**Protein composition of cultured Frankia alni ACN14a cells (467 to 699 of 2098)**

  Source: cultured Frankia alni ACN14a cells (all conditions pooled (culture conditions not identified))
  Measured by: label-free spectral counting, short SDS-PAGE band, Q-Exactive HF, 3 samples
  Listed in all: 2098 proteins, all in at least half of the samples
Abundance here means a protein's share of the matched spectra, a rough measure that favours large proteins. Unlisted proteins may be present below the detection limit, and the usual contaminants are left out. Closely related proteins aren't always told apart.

gene	protein name	abundance (%)
FRAAL6586	Coenzyme F420 biosynthesis-associated protein	0.059
FRAAL0319	Alpha/beta hydrolase domain-containing protein	0.059
glpX	Fructose-1,6-bisphosphatase	0.059
nrdJ	Vitamin B12-dependent ribonucleotide reductase	0.059
FRAAL5608	SCP2 domain-containing protein	0.059
FRAAL6601	Oxidoreductase	0.059
FRAAL5091	Glucokinase	0.058
FRAAL1304	Uncharacterized protein	0.058
FRAAL4415	non-specific serine/threonine protein kinase	0.058
nuoF	NADH-quinone oxidoreductase subunit F	0.058
glgX	Glycosyl hydrolase	0.058
FRAAL0033	Raf kinase inhibitor homologous protein	0.058
FRAAL3378	SnoaL-like domain-containing protein	0.058
pdx1	Pyridoxal 5'-phosphate synthase subunit PdxS	0.058
FRAAL1258	DUF3105 domain-containing protein	0.057
FRAAL6749	FHA domain-containing protein	0.057
ilvH	Acetolactate synthase small subunit	0.057
FRAAL1569	Glycerol-3-phosphate dehydrogenase	0.056
FRAAL6820	Methyltransferase	0.056
FRAAL4295	FAD-dependent dehydrogenase putative signal peptide	0.056
galE	UDP-glucose 4-epimerase	0.056
FRAAL5471	NADH dehydrogenase/NAD(P)H nitroreductase	0.055
hpt	tRNA(Ile)-lysidine synthase	0.055
cfa	Cyclopropane-fatty-acyl-phospholipid synthase	0.055
FRAAL3477	Short-chain dehydrogenase/reductase	0.055
FRAAL1951	Uncharacterized protein	0.055
FRAAL3325	Restriction endonuclease type IV Mrr domain-containing protein	0.055
FRAAL4596	Zn-dependent hydrolase	0.055
FRAAL6755	non-specific serine/threonine protein kinase	0.055
rplX	Large ribosomal subunit protein uL24	0.055
FRAAL3435	Monooxygenase	0.055
FRAAL6241	Glucose-1-phosphate cytidylyltransferase (CDP-glucose pyrophosphorylase)	0.055
FRAAL0322	Short-chain dehydrogenase, SDR family	0.055
FRAAL3585	Esterase	0.055
FRAAL0148	SsuA/THI5-like domain-containing protein	0.054
FRAAL1054	Nucleotide-binding protein FRAAL1054	0.054
aceB	Malate synthase G	0.054
FRAAL1237	Glycosyl transferase	0.054
thyX	Flavin-dependent thymidylate synthase	0.054
FRAAL4168	ABC-type Fe3+-siderophores transport system	0.054
FRAAL6000	histidine kinase	0.054
FRAAL0413	MABP domain-containing protein	0.054
FRAAL5852	Penicillin-binding protein transpeptidase domain-containing protein	0.054
trpC	Indole-3-glycerol phosphate synthase	0.054
FRAAL0262	Helicase C-terminal domain-containing protein	0.054
FRAAL6256	Epimerase/dehydratase	0.053
FRAAL4141	Aminoglycoside phosphotransferase domain-containing protein	0.053
ileS	Isoleucine--tRNA ligase	0.053
fprA	ferredoxin--NADP(+) reductase	0.053
FRAAL3740	Epoxide hydrolase	0.053
FRAAL5154	Protein kinase domain-containing protein	0.053
fppS	Geranylgeranyl pyrophosphate synthetase (GGPP synthetase) (GGPPSASE) (Geranylgeranyl diphosphate synthase)	0.053
dapA	4-hydroxy-tetrahydrodipicolinate synthase	0.053
FRAAL3805	ATP-dependent DNA helicase	0.053
folE2	GTP cyclohydrolase 1	0.053
FRAAL3015	Oxidoreductase	0.053
FRAAL1424	Integral membrane export protein	0.053
FRAAL4527	Trehalase	0.053
FRAAL2315	DSBA-like thioredoxin domain-containing protein	0.053
FRAAL4242	BD-FAE-like domain-containing protein	0.053
FRAAL3793	Dehydrogenase	0.053
rsmH	Ribosomal RNA small subunit methyltransferase H	0.053
ppgK	Polyphosphate glucokinase (Polyphosphate-glucose phosphotransferase)	0.052
FRAAL6510	Uncharacterized protein	0.052
cysK	Cysteine synthase	0.052
metH	Methionine synthase	0.052
argJ	Arginine biosynthesis bifunctional protein ArgJ	0.052
FRAAL6881	Membrane protein insertase YidC	0.052
rpsR2	Small ribosomal subunit protein bS18B	0.052
dtxR	Iron-dependent repressor	0.052
FRAAL6027	UPF0182 protein FRAAL6027	0.052
FRAAL4255	Pyridoxamine 5'-phosphate oxidase N-terminal domain-containing protein	0.052
FRAAL0401	Oxidoreductase	0.052
mqnE	Aminodeoxyfutalosine synthase	0.052
mmsB	3-hydroxyisobutyrate dehydrogenase	0.052
aroC	Chorismate synthase	0.052
FRAAL0791	Serine-Carboxyl Peptidase	0.051
FRAAL2859	Uncharacterized protein	0.051
FRAAL5212	histidine kinase	0.05
glmU	Bifunctional protein GlmU	0.05
FRAAL0399	Methyltransferase	0.05
FRAAL3411	Aldehyde dehydrogenase	0.05
FRAAL5693	PAS domain-containing protein	0.05
FRAAL6554	Hydrolase	0.05
FRAAL5189	DUF1015 domain-containing protein	0.05
FRAAL3395	3-(3-hydroxy-phenyl)propionate hydroxylase, FAD/NAD(P)-binding	0.05
FRAAL4610	Neutral metalloproteinase	0.05
hemL	Glutamate-1-semialdehyde 2,1-aminomutase	0.05
polA	DNA polymerase I	0.05
FRAAL6040	ANTAR domain-containing protein	0.05
deoC	Deoxyribose-phosphate aldolase	0.05
FRAAL1385	DUF1330 domain-containing protein	0.049
FRAAL4847	Zinc-binding NADP-dependent dehydrogenase	0.049
FRAAL2875	Dienelactone hydrolase domain-containing protein	0.049
FRAAL6686	PPM-type phosphatase domain-containing protein	0.049
FRAAL0871	Aminoglycoside phosphotransferase domain-containing protein	0.049
rpmD	Large ribosomal subunit protein uL30	0.049
FRAAL1839	Oxidoreductase, NAD(P)-binding domain	0.049
FRAAL0152	S-adenosyl methyltransferase	0.049
FRAAL3800	Leucine-binding protein domain-containing protein	0.049
FRAAL5620	HTH cro/C1-type domain-containing protein	0.049
FRAAL0423	Integral membrane export protein	0.049
FRAAL1230	dTDP-4-dehydrorhamnose reductase	0.049
efp	Elongation factor P	0.049
FRAAL3531	ABC transport protein, ATP-binding component	0.048
fmt	Methionyl-tRNA formyltransferase	0.048
FRAAL1956	Quinone oxidoreductase	0.048
rbfA	Ribosome-binding factor A	0.048
FRAAL6257	Serine O-acetyltransferase	0.048
FRAAL5493	Aminoglycoside phospho-transferase	0.048
FRAAL0956	DNA-binding protein (Partial match)	0.048
glmS	Glutamine--fructose-6-phosphate aminotransferase [isomerizing]	0.048
FRAAL4994	Type I restriction enzyme endonuclease subunit	0.048
FRAAL4034	Short chain dehydrogenase/reductase	0.048
mtnD	Acireductone dioxygenase	0.048
csp	CspB	0.048
FRAAL3561	Acyl-CoA dehydrogenase	0.048
rpsL	Small ribosomal subunit protein uS12	0.048
FRAAL0602	Aldo/keto reductase	0.048
FRAAL1298	Regulatory protein	0.048
FRAAL1523	thioredoxin-dependent peroxiredoxin	0.048
FRAAL6599	Bacterial proteasome activator	0.048
FRAAL1982	Probable acyl-CoA dehydrogenase fadE25	0.048
ppk	Polyphosphate kinase	0.047
FRAAL6831	Mycothiol-dependent maleylpyruvate isomerase metal-binding domain-containing protein	0.047
echA	enoyl-CoA hydratase	0.047
aldH	aldehyde dehydrogenase (NAD(+))	0.047
FRAAL1967	Metallo-beta-lactamase domain-containing protein	0.047
chdC	Coproheme decarboxylase	0.047
FRAAL5636	Uncharacterized protein	0.047
FRAAL0496	Polyketide cyclase	0.047
argB	Acetylglutamate kinase	0.047
ychF	Ribosome-binding ATPase YchF	0.047
FRAAL6208	Spermatogenesis-associated protein 20-like TRX domain-containing protein	0.047
sppA	Endopeptidase IV (Protease IV, signal peptide peptidase)	0.047
prs	Ribose-phosphate pyrophosphokinase	0.047
FRAAL5896	Integral membrane protein	0.047
proC	Pyrroline-5-carboxylate reductase	0.047
FRAAL3391	Branched-chain amino acid transport system substrate-binding protein	0.047
ispG	4-hydroxy-3-methylbut-2-en-1-yl diphosphate synthase (flavodoxin)	0.047
FRAAL4276	NAD(P)-binding domain-containing protein	0.047
FRAAL3338	Carveol dehydrogenase ((+)-trans-carveol dehydrogenase) (CDH), NAD(P)-binding domain	0.046
FRAAL4360	Secreted protein (Partial match)	0.046
FRAAL2022	YdbS-like PH domain-containing protein	0.046
FRAAL5975	Methyltransferase (Methylase) putative signal peptide	0.046
FRAAL0383	Hydroxylase	0.046
gppA	Guanosine pentaphosphatase, also has exopolyphosphatase activity	0.046
aidB	Acyl-CoA dehydrogenase (Flavoprotein), adaptive response (Transcription activated by Ada)	0.046
FRAAL1613	Nitroreductase	0.046
FRAAL4173	Bacterial bifunctional deaminase-reductase C-terminal domain-containing protein	0.046
FRAAL2457	Short chain dehydrogenase	0.046
ditF	Diterpenoid dioxygenase	0.046
FRAAL4342	AIM24 family protein	0.046
FRAAL1862	Ribose/galactose isomerase	0.046
FRAAL3241	Short-chain dehydrogenase/reductase	0.046
thrC-like	Threonine synthase	0.046
FRAAL2500	Uncharacterized protein	0.044
deoD	Purine nucleoside phosphorylase	0.044
FRAAL5440	Regulatory protein cII (Partial)	0.044
FRAAL6620	Transcriptional activator protein traR	0.044
msrB	Peptide methionine sulfoxide reductase MsrB	0.044
FRAAL3400	Acyl-CoA synthetase (Long-chain-fatty-acid--CoA ligase)	0.044
aglA	Alpha-1,4-glucosidase	0.044
FRAAL4040	Oxidoreductase	0.044
der	GTPase Der	0.044
purN	Phosphoribosylglycinamide formyltransferase	0.044
infA	Translation initiation factor IF-1	0.044
FRAAL1327	Low molecular weight antigen MTB12-like C-terminal domain-containing protein	0.044
FRAAL1164	Uncharacterized protein	0.044
mreB	Cell shape-determining protein MreB	0.044
map	Methionine aminopeptidase	0.044
FRAAL6262	Glycosyltransferase 2-like domain-containing protein	0.044
FRAAL5526	Aldoketoreductase	0.043
ligA	DNA ligase	0.043
FRAAL5985	Malate dehydrogenase (NAD-dependent malic enzyme, NAD-ME)	0.043
FRAAL6245	Short-chain type dehydrogenase/reductase	0.043
FRAAL6236	Uncharacterized protein	0.043
FRAAL2085	Trk system potassium uptake protein trkA (K(+)-uptake protein trkA)	0.043
ispE	4-diphosphocytidyl-2-C-methyl-D-erythritol kinase	0.043
FRAAL1295	Uncharacterized protein	0.043
FRAAL4469	DUF4234 domain-containing protein	0.043
FRAAL6600	Quinone oxidoreductase	0.043
FRAAL6225	ATP/GTP-binding protein	0.043
FRAAL5664	Tyrosine specific protein phosphatases domain-containing protein	0.043
FRAAL2825	Peptidase	0.043
aroA	3-phosphoshikimate 1-carboxyvinyltransferase	0.043
moaA	Molybdopterin molybdenumtransferase	0.042
FRAAL3478	Amidohydrolase-related domain-containing protein	0.042
FRAAL1883	Exodeoxyribonuclease III	0.042
FRAAL6553	Nudix hydrolase domain-containing protein	0.042
FRAAL1247	Acetyltransferase	0.042
FRAAL4713	Enoyl-CoA hydratase/isomerase	0.042
ribE	6,7-dimethyl-8-ribityllumazine synthase	0.042
FRAAL5187	Pyridoxal phosphate phosphatase	0.042
FRAAL2787	Uncharacterized protein	0.042
FRAAL4196	Aldehyde dehydrogenase	0.042
FRAAL1638	S-adenosyl methyltransferase	0.042
FRAAL3528	3-oxoacyl-[acyl-carrier-protein] reductase	0.042
FRAAL3017	Oxidoreductase	0.042
FRAAL2257	Oxidoreductase	0.042
FRAAL3018	Pyrroline-5-carboxylate reductase catalytic N-terminal domain-containing protein	0.042
FRAAL4275	VOC domain-containing protein	0.042
FRAAL0762	Dehydrogenase	0.042
dxr	1-deoxy-D-xylulose 5-phosphate reductoisomerase	0.042
FRAAL3166	Isochorismatase-like domain-containing protein	0.042
FRAAL5840	CBS domain-containing protein	0.042
FRAAL4891	Oxidoreductase	0.042
FRAAL1017	assimilatory sulfite reductase (ferredoxin)	0.042
FRAAL6786	Adenosine deaminase (Adenosine aminohydrolase)	0.041
FRAAL3522	Formyl-CoA transferase	0.041
rpmB	Large ribosomal subunit protein bL28	0.041
pyrF	Orotidine 5'-phosphate decarboxylase	0.041
FRAAL0833	PemK-like protein	0.041
FRAAL0070	Pyruvate dehydrogenase E1 component, beta subunit	0.041
FRAAL0955	Uncharacterized protein	0.041
FRAAL6191	Uncharacterized protein	0.041
FRAAL6330	Helicase	0.04
FRAAL6779	SSD domain-containing protein	0.04
FRAAL2283	Alpha,alpha-trehalose-phosphate synthase	0.04
FRAAL4405	Hydrolase	0.04
disA	DNA integrity scanning protein DisA	0.04
FRAAL2107	CysQ protein homolog	0.04
FRAAL1896	ABC transporter ATP-binding protein putative membrane protein	0.04
manA	Mannose-6-phosphate isomerase	0.04
FRAAL6527	Lipoprotein	0.04
FRAAL0263	MrfA-like Zn-binding domain-containing protein	0.04
FRAAL2097	Beta-ketoadipyl CoA thiolase with thiolase-like domain	0.04
FRAAL3422	Short-chain dehydrogenase/reductase	0.04
FRAAL1879	Secreted protein	0.04
FRAAL0507	Aminotransferase	0.04
FRAAL5943	L-threonylcarbamoyladenylate synthase	0.04
FRAAL6318	Short-chain dehydrogenase/reductase	0.04
FRAAL1275	Positive regulator of sigma-B	0.04